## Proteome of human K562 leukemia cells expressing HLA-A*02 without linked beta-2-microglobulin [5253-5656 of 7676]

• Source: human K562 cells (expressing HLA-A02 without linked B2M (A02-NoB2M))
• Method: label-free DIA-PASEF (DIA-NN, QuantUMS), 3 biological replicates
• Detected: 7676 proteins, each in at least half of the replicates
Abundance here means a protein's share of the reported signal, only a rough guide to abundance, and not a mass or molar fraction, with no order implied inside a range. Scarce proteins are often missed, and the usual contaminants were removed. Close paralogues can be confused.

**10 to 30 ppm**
AACS (Acetoacetyl-CoA synthetase); ABITRAM (Protein Abitram); ACBD5 (Acyl-CoA-binding domain-containing protein 5); ACD (Adrenocortical dysplasia protein homolog); ACTR8 (Actin-related protein 8); ADIPOR1 (Adiponectin receptor protein 1); AGAP1 (Arf-GAP with GTPase, ANK repeat and PH domain-containing protein 1); AGPAT2 (1-acyl-sn-glycerol-3-phosphate acyltransferase beta); AKAP10 (A-kinase anchor protein 10, mitochondrial); AKNA (Microtubule organization protein AKNA); ALKBH2 (DNA oxidative demethylase ALKBH2); ALKBH3 (Alpha-ketoglutarate-dependent dioxygenase alkB homolog 3); ALKBH4 (Alpha-ketoglutarate-dependent dioxygenase alkB homolog 4); ALMS1 (Centrosome-associated protein ALMS1).
AMZ2 (Archaemetzincin-2); ANKLE2 (Ankyrin repeat and LEM domain-containing protein 2); ANKRD11 (Ankyrin repeat domain-containing protein 11); AP4E1 (AP-4 complex subunit epsilon-1); APLP2 (Amyloid beta precursor like protein 2); APOBEC3G (DNA dC->dU-editing enzyme APOBEC-3G); ARFRP1 (ADP-ribosylation factor-related protein 1); ARHGAP5 (Rho GTPase-activating protein 5); ARL14EP (ARL14 effector protein); ARNT (Aryl hydrocarbon receptor nuclear translocator); ARVCF (Splicing regulator ARVCF); ASAP3 (Arf-GAP with SH3 domain, ANK repeat and PH domain-containing protein 3); ASXL2 (Putative Polycomb group protein ASXL2); ATG101 (Autophagy-related protein 101).
ATXN7L3B (Ataxin-7-like protein 3B); B4GALT1 (Beta-1,4-galactosyltransferase 1); BECN1 (Beclin-1); BET1L (BET1-like protein); BIRC2 (Baculoviral IAP repeat-containing protein 2); BORCS7 (BLOC-1-related complex subunit 7); BRD9 (Bromodomain-containing protein 9); BUB1 (Mitotic checkpoint serine/threonine-protein kinase BUB1); C3 (Complement C3); C5orf22 (UPF0489 protein C5orf22); C6orf89 (Bombesin receptor-activated protein C6orf89); C8orf76 (Uncharacterized protein C8orf76); CAAP1 (Caspase activity and apoptosis inhibitor 1); CAMKK2 (Calcium/calmodulin-dependent protein kinase kinase 2).
CAMSAP1 (Calmodulin-regulated spectrin-associated protein 1); CARD11 (Caspase recruitment domain-containing protein 11); CCDC167 (Coiled-coil domain-containing protein 167); CCDC32 (Coiled-coil domain-containing protein 32); CD80 (T-lymphocyte activation antigen CD80); CDC20 (Cell division cycle protein 20 homolog); CDC42EP4 (Cdc42 effector protein 4); CDC7 (Cell division cycle 7-related protein kinase); CDCP1 (CUB domain-containing protein 1); CDK13 (Cyclin-dependent kinase 13); CDK16 (Cyclin-dependent kinase 16); CDK5RAP2 (CDK5 regulatory subunit-associated protein 2); CDKN2C (Cyclin-dependent kinase 4 inhibitor C); CENPK (Centromere protein K).
CENPL (Centromere protein L); CEP135 (Centrosomal protein of 135 kDa); CEP72 (Centrosomal protein of 72 kDa); CES2 (Cocaine esterase); CFL2 (Cofilin-2); CHD2 (Chromodomain-helicase-DNA-binding protein 2); CHD8 (Chromodomain-helicase-DNA-binding protein 8); CLEC16A (Protein CLEC16A); CLIP2 (CAP-Gly domain-containing linker protein 2); CLK3 (Dual specificity protein kinase CLK3); CLN6 (Ceroid-lipofuscinosis neuronal protein 6); CNTRL (Centriolin); COMMD10 (COMM domain-containing protein 10); COMMD6 (COMM domain-containing protein 6).
COPRS (Coordinator of PRMT5 and differentiation stimulator); COQ8B (Atypical kinase COQ8B, mitochondrial); CRBN (Protein cereblon); CRELD2 (Protein disulfide isomerase CRELD2); CST3 (Cystatin-C); CTBS (Di-N-acetylchitobiase); CTDSP1 (Carboxy-terminal domain RNA polymerase II polypeptide A small phosphatase 1); CUEDC2 (CUE domain-containing protein 2); CXXC1 (CXXC-type zinc finger protein 1); CYB5R2 (NADH-cytochrome b5 reductase 2); DCAF6 (DDB1- and CUL4-associated factor 6); DEGS1 (Sphingolipid delta(4)-desaturase DES1); DESI1 (Desumoylating isopeptidase 1); DGUOK (Deoxyguanosine kinase, mitochondrial).
DHDDS (Dehydrodolichyl diphosphate synthase complex subunit DHDDS); DIS3L (DIS3-like exonuclease 1); DIS3L2 (DIS3-like exonuclease 2); DLG3 (Disks large homolog 3); DMAC2 (Distal membrane-arm assembly complex protein 2); DMTN (Dematin); DMXL2 (DmX-like protein 2); DNAJB12 (DnaJ homolog subfamily B member 12); DOCK6 (Dedicator of cytokinesis protein 6); DPCD (Protein DPCD); DPH6 (Diphthine--ammonia ligase); DPY19L3 (Protein C-mannosyl-transferase DPY19L3); DROSHA (Ribonuclease 3); DST (Dystonin).
DUS1L (tRNA-dihydrouridine(16/17) synthase [NAD(P)(+)]-like); DYNLT3 (Dynein light chain Tctex-type 3); E4F1 (Transcription factor E4F1); ECD (Protein ecdysoneless homolog); EEF1AKMT1 (EEF1A lysine methyltransferase 1); EFR3A (Protein EFR3 homolog A); EHBP1 (EH domain-binding protein 1); EIF2AK3 (Eukaryotic translation initiation factor 2-alpha kinase 3); ELK1 (ETS domain-containing protein Elk-1); ELMO2 (Engulfment and cell motility protein 2); ENTPD5 (Nucleoside diphosphate phosphatase ENTPD5); EPHB4 (Ephrin type-B receptor 4); ERICH1 (Glutamate-rich protein 1); ESCO2 (N-acetyltransferase ESCO2).
EXD2 (Exonuclease 3'-5' domain-containing protein 2); EYA3 (Protein phosphatase EYA3); FADS3 (Fatty acid desaturase 3); FAHD1 (Oxaloacetate tautomerase FAHD1, mitochondrial); FAM117A (Protein FAM117A); FAM133B (Protein FAM133B); FAM234A (Protein FAM234A); FAM241A (Uncharacterized protein FAM241A); FAM76B (Protein FAM76B); FAM78A (Protein FAM78A); FBXO3 (F-box only protein 3); FBXW11 (F-box/WD repeat-containing protein 11); FHIP2A (FHF complex subunit HOOK interacting protein 2A); FIG4 (Polyphosphoinositide phosphatase).
FIRRM (FIGNL1-interacting regulator of recombination and mitosis); FNBP1 (Formin-binding protein 1); FNBP1L (Formin-binding protein 1-like); FNDC3B (Fibronectin type III domain-containing protein 3B); FOXJ3 (Forkhead box protein J3); FOXP1 (Forkhead box protein P1); FRA10AC1 (Protein FRA10AC1); FUT8 (Alpha-(1,6)-fucosyltransferase); GET1 (Guided entry of tail-anchored proteins factor 1); GFER (FAD-linked sulfhydryl oxidase ALR); GHDC (GH3 domain-containing protein); GIT2 (ARF GTPase-activating protein GIT2); GLMP (Glycosylated lysosomal membrane protein); GMIP (GEM-interacting protein).
GPBP1L1 (Vasculin-like protein 1); GPN2 (GPN-loop GTPase 2); GPRC5C (G-protein coupled receptor family C group 5 member C); GPS2 (G protein pathway suppressor 2); GPSM1 (G-protein-signaling modulator 1); GPSM3 (G-protein-signaling modulator 3); GRK6 (G protein-coupled receptor kinase 6); GSDME (Gasdermin-E); GSKIP (GSK3B-interacting protein); GUF1 (Translation factor GUF1, mitochondrial); GULP1 (PTB domain-containing engulfment adapter protein 1); H6PD (GDH/6PGL endoplasmic bifunctional protein); HAUS2 (HAUS augmin-like complex subunit 2); HECTD3 (E3 ubiquitin-protein ligase HECTD3).
HERC2 (E3 ubiquitin-protein ligase HERC2); HIF1AN (Hypoxia-inducible factor 1-alpha inhibitor); HJURP (Holliday junction recognition protein); HLA-E (HLA class I histocompatibility antigen, alpha chain E); HOMEZ (Homeobox and leucine zipper protein Homez); HUS1 (Checkpoint protein HUS1); HVCN1 (Voltage-gated hydrogen channel 1); IGSF3 (Immunoglobulin superfamily member 3); IKZF4 (Zinc finger protein Eos); ING4 (Inhibitor of growth protein 4); ING5 (Inhibitor of growth protein 5); INIP (SOSS complex subunit C); INPP4A (Inositol polyphosphate-4-phosphatase type I A); INTS8 (Integrator complex subunit 8).
ITSN1 (Intersectin-1); ITSN2 (Intersectin-2); JUN (Transcription factor Jun); KANSL3 (KAT8 regulatory NSL complex subunit 3); KAT14 (Cysteine-rich protein 2-binding protein); KCTD9 (BTB/POZ domain-containing protein KCTD9); KDM3A (Lysine-specific demethylase 3A); KDM5B (Lysine-specific demethylase 5B); KHDC4 (KH homology domain-containing protein 4); KHNYN (Protein KHNYN); KIF18B (Kinesin-like protein KIF18B); KIF20A (Kinesin-like protein KIF20A); KIF20B (Kinesin-like protein KIF20B); KLHL18 (Kelch-like protein 18).
KXD1 (KxDL motif-containing protein 1); LAMB1 (Laminin subunit beta-1); LIAS (Lipoyl synthase, mitochondrial); LPGAT1 (Acyl-CoA:lysophosphatidylglycerol acyltransferase 1); LRCH1 (Leucine-rich repeat and calponin homology domain-containing protein 1); LRCH3 (DISP complex protein LRCH3); MAFG (Transcription factor MafG); MAGEA1 (Melanoma-associated antigen 1); MAPK12 (Mitogen-activated protein kinase 12); MAPKAP1 (Target of rapamycin complex 2 subunit MAPKAP1); MBD1 (Methyl-CpG-binding domain protein 1); MED21 (Mediator of RNA polymerase II transcription subunit 21); MED6 (Mediator of RNA polymerase II transcription subunit 6); MED7 (Mediator of RNA polymerase II transcription subunit 7).
METTL14 (N(6)-adenosine-methyltransferase non-catalytic subunit METTL14); METTL15 (12S rRNA N(4)-cytidine methyltransferase METTL15); METTL17 (Ribosome assembly protein METTL17, mitochondrial); MFSD5 (Molybdate-anion transporter); MGAT1 (Alpha-1,3-mannosyl-glycoprotein 2-beta-N-acetylglucosaminyltransferase); MICAL1 ([F-actin]-monooxygenase MICAL1); MKNK1 (MAP kinase-interacting serine/threonine-protein kinase 1); MLKL (Mixed lineage kinase domain-like protein); MLLT10 (Protein AF-10); MMS22L (Protein MMS22-like); MOB3A (MOB kinase activator 3A); MOCS3 (Adenylyltransferase and sulfurtransferase MOCS3); MPV17L2 (Mpv17-like protein 2); MRFAP1 (MORF4 family-associated protein 1).
MRPL42 (Large ribosomal subunit protein mL42); MSL1 (Male-specific lethal 1 homolog); MTFR1L (Mitochondrial fission regulator 1-like); MTIF3 (Translation initiation factor IF-3, mitochondrial); MTM1 (Myotubularin); MTNAP1 (Mitochondrial nucleoid-associated protein 1); MTRES1 (Mitochondrial transcription rescue factor 1); MZT2A (Mitotic-spindle organizing protein 2A); NAA11 (N-alpha-acetyltransferase 11); NADK (NAD kinase); NCR3LG1 (Natural cytotoxicity triggering receptor 3 ligand 1); NDUFA3 (NADH dehydrogenase [ubiquinone] 1 alpha subcomplex subunit 3); NDUFAF1 (Complex I intermediate-associated protein 30, mitochondrial); NDUFAF5 (Arginine-hydroxylase NDUFAF5, mitochondrial).
NEK6 (Serine/threonine-protein kinase Nek6); NF2 (Merlin); NFKBIB (NF-kappa-B inhibitor beta); NFXL1 (NF-X1-type zinc finger protein NFXL1); NHEJ1 (Non-homologous end-joining factor 1); NHLRC3 (NHL repeat-containing protein 3); NOPCHAP1 (NOP protein chaperone 1); NPAT (Protein NPAT); NR2C2AP (Nuclear receptor 2C2-associated protein); NSMCE2 (E3 SUMO-protein ligase NSE2); NUDT12 (NAD-capped RNA hydrolase NUDT12); NUS1 (Dehydrodolichyl diphosphate synthase complex subunit NUS1); NXT1 (NTF2-related export protein 1); OMA1 (Metalloendopeptidase OMA1, mitochondrial).
ORC1 (Origin recognition complex subunit 1); PALM (Paralemmin-1); PANK1 (Pantothenate kinase 1); PANK2 (Pantothenate kinase 2, mitochondrial); PAPOLG (Poly(A) polymerase gamma); PARP12 (Protein mono-ADP-ribosyltransferase PARP12); PARP14 (Protein mono-ADP-ribosyltransferase PARP14); PBXIP1 (Pre-B-cell leukemia transcription factor-interacting protein 1); PCBP3 (Poly(rC)-binding protein 3); PCGF1 (Polycomb group RING finger protein 1); PCGF5 (Polycomb group RING finger protein 5); PDSS2 (All trans-polyprenyl-diphosphate synthase PDSS2); PER3 (Period circadian protein homolog 3); PIGA (Phosphatidylinositol N-acetylglucosaminyltransferase subunit A).
PIP4P1 (Type 1 phosphatidylinositol 4,5-bisphosphate 4-phosphatase); PIP4P2 (Type 2 phosphatidylinositol 4,5-bisphosphate 4-phosphatase); PKN2 (Serine/threonine-protein kinase N2); PLEKHG4 (Puratrophin-1); PNPLA2 (Patatin-like phospholipase domain-containing protein 2); POLR1H (DNA-directed RNA polymerase I subunit RPA12); POLR2K (DNA-directed RNA polymerases I, II, and III subunit RPABC4); POLR3H (DNA-directed RNA polymerase III subunit RPC8); POMK (Protein O-mannose kinase); PPP1R11 (E3 ubiquitin-protein ligase PPP1R11); PPP1R14C (Protein phosphatase 1 regulatory subunit 14C); PPP1R21 (Protein phosphatase 1 regulatory subunit 21); PRKRIP1 (PRKR-interacting protein 1); PROCR (Endothelial protein C receptor).
PROS1 (Vitamin K-dependent protein S); PRPF18 (Pre-mRNA-splicing factor 18); PSMC3IP (Homologous-pairing protein 2 homolog); PTCD2 (Pentatricopeptide repeat-containing protein 2, mitochondrial); PTP4A1 (Protein tyrosine phosphatase type IVA 1); PTP4A3 (Protein tyrosine phosphatase type IVA 3); PTPN9 (Tyrosine-protein phosphatase non-receptor type 9); PUS10 (tRNA pseudouridine synthase Pus10); QSER1 (Glutamine and serine-rich protein 1); RAB43 (Ras-related protein Rab-43); RAB5IF (GEL complex subunit OPTI); RAD51C (DNA repair protein RAD51 homolog 3); RAD54L2 (Helicase ARIP4); RAI14 (Ankycorbin).
RALBP1 (RalA-binding protein 1); RALGAPA1 (Ral GTPase-activating protein subunit alpha-1); RAPGEF6 (Rap guanine nucleotide exchange factor 6); RB1CC1 (RB1-inducible coiled-coil protein 1); RBIS (Ribosomal biogenesis factor); RBM47 (RNA-binding protein 47); RBPJ (Recombining binding protein suppressor of hairless); RCAN1 (Calcipressin-1); RCHY1 (RING finger and CHY zinc finger domain-containing protein 1); RCN3 (Reticulocalbin-3); REX1BD (Required for excision 1-B domain-containing protein); RHBDD1 (Rhomboid-related protein 4); RICTOR (Rapamycin-insensitive companion of mTOR); RIPOR1 (Rho family-interacting cell polarization regulator 1).
RNF11 (RING finger protein 11); RNF169 (E3 ubiquitin-protein ligase RNF169); RNF25 (E3 ubiquitin-protein ligase RNF25); ROGDI (Protein rogdi homolog); ROR2 (Tyrosine-protein kinase transmembrane receptor ROR2); RP9 (Retinitis pigmentosa 9 protein); RRAS (Ras-related protein R-Ras); RSPRY1 (RING finger and SPRY domain-containing protein 1); S100A1 (Protein S100-A1); SACS (Sacsin); SCRN2 (Secernin-2); SDHAF3 (Succinate dehydrogenase assembly factor 3, mitochondrial); SESN1 (Sestrin-1); SETDB1 (Histone-lysine N-methyltransferase SETDB1).
SFXN3 (Sideroflexin-3); SH3BP5L (SH3 domain-binding protein 5-like); SHROOM1 (Protein Shroom1); SIAE (Sialate O-acetylesterase); SIRT6 (NAD-dependent protein deacylase sirtuin-6); SKAP2 (Src kinase-associated phosphoprotein 2); SLC11A2 (Natural resistance-associated macrophage protein 2); SLC25A15 (Mitochondrial ornithine transporter 1); SLC29A2 (Equilibrative nucleoside transporter 2); SLC30A5 (Proton-coupled zinc antiporter SLC30A5); SLC33A1 (Acetyl-coenzyme A transporter 1); SLC38A7 (Sodium-coupled neutral amino acid transporter 7); SLC44A2 (Choline transporter-like protein 2); SLC5A3 (Sodium/myo-inositol cotransporter).
SMARCAL1 (SWI/SNF-related matrix-associated actin-dependent regulator of chromatin subfamily A-like protein 1); SMG5 (Nonsense-mediated mRNA decay factor SMG5); SMG6 (Telomerase-binding protein EST1A); SNX18 (Sorting nexin-18); SPA17 (Sperm surface protein Sp17); SPATS2L (SPATS2-like protein); SPG7 (Mitochondrial inner membrane m-AAA protease component paraplegin); SPI1 (Transcription factor PU.1); SS18L2 (SS18-like protein 2); SSBP4 (Single-stranded DNA-binding protein 4); SSX2IP (Afadin- and alpha-actinin-binding protein); STAG1 (Cohesin subunit SA-1); STRIP2 (Striatin-interacting protein 2); STX10 (Syntaxin-10).
STX6 (Syntaxin-6); SWAP70 (Switch-associated protein 70); SYNE3 (Nesprin-3); SYNJ2 (Synaptojanin-2); SYTL4 (Synaptotagmin-like protein 4); TAF1 (Transcription initiation factor TFIID subunit 1); TAP1 (Antigen peptide transporter 1); TARBP1 (tRNA (guanosine(18)-2'-O)-methyltransferase TARBP1); TARS3 (Threonine--tRNA ligase 2, cytoplasmic); TBC1D20 (TBC1 domain family member 20); TCF20 (Transcription factor 20); TCF25 (Ribosome quality control complex subunit TCF25); TENT2 (Poly(A) RNA polymerase GLD2); TESC (Calcineurin B homologous protein 3).
TFDP1 (Transcription factor Dp-1); THAP12 (52 kDa repressor of the inhibitor of the protein kinase); TIPIN (TIMELESS-interacting protein); TLK2 (Serine/threonine-protein kinase tousled-like 2); TM7SF2 (Delta(14)-sterol reductase TM7SF2); TMBIM1 (Protein lifeguard 3); TMED3 (Transmembrane emp24 domain-containing protein 3); TMEM179B (Transmembrane protein 179B); TMEM222 (Transmembrane protein 222); TMEM230 (Transmembrane protein 230); TMEM237 (Transmembrane protein 237); TMEM63B (Mechanosensitive cation channel TMEM63B); TMEM87A (Transmembrane protein 87A); TMTC3 (Protein O-mannosyl-transferase TMTC3).
TOMM40L (Mitochondrial import receptor subunit TOM40B); TOPBP1 (DNA topoisomerase 2-binding protein 1); TRIAP1 (TP53-regulated inhibitor of apoptosis 1); TRIM4 (E3 ubiquitin-protein ligase TRIM4); TRMU (Mitochondrial tRNA-specific 2-thiouridylase 1); TRPT1 (tRNA 2'-phosphotransferase 1); TUBE1 (Tubulin epsilon chain); TUSC3 (Dolichyl-diphosphooligosaccharide--protein glycosyltransferase subunit TUSC3); TUT7 (Terminal uridylyltransferase 7); TWSG1 (Twisted gastrulation protein homolog 1); UBAP1 (Ubiquitin-associated protein 1); UBXN10 (UBX domain-containing protein 10); ULK3 (Serine/threonine-protein kinase ULK3); UNK (RING finger protein unkempt homolog).
UQCRH (Cytochrome b-c1 complex subunit 6, mitochondrial); USP1 (Ubiquitin carboxyl-terminal hydrolase 1); USP32 (Ubiquitin carboxyl-terminal hydrolase 32); USP42 (Ubiquitin carboxyl-terminal hydrolase 42); VWA5A (von Willebrand factor A domain-containing protein 5A); WASL (Actin nucleation-promoting factor WASL); WDR37 (WD repeat-containing protein 37); WDR59 (GATOR2 complex protein WDR59); WDSUB1 (WD repeat, SAM and U-box domain-containing protein 1); WDTC1 (WD and tetratricopeptide repeats protein 1); WWOX (WW domain-containing oxidoreductase); XYLB (Xylulose kinase); YEATS2 (YEATS domain-containing protein 2); ZC3H6 (Zinc finger CCCH domain-containing protein 6).
ZCCHC4 (rRNA N(6)-adenosine-methyltransferase ZCCHC4); ZDHHC5 (Palmitoyltransferase ZDHHC5); ZFAND1 (AN1-type zinc finger protein 1); ZFPM1 (Zinc finger protein ZFPM1); ZMYM2 (Zinc finger MYM-type protein 2); ZNF131 (Zinc finger protein 131); ZNF384 (Zinc finger protein 384); ZNF593 (Zinc finger protein 593); ZNF600 (Zinc finger protein 600); ZNF800 (Zinc finger protein 800); ZNF830 (Zinc finger protein 830); ZYG11B (Protein zyg-11 homolog B).